**Flavobacterium johnsoniae Fjoh_1555, Type IX secretion system protein PorV domain-containing protein**

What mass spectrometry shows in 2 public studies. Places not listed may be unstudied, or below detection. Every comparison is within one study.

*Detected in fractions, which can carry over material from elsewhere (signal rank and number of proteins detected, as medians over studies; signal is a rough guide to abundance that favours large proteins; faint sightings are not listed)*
• cultured cells, membranes: no. 220 of 1600 (1 study)
• cultured cells, outer membrane: no. 300 of 1800 (1 study)

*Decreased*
• BamA depletion (aTC removed 6 h) vs BamA induced (with aTC) — membranes of Flavobacterium johnsoniae UW101 bamA depletion strain grown in CYE medium — 4.1x (n=3)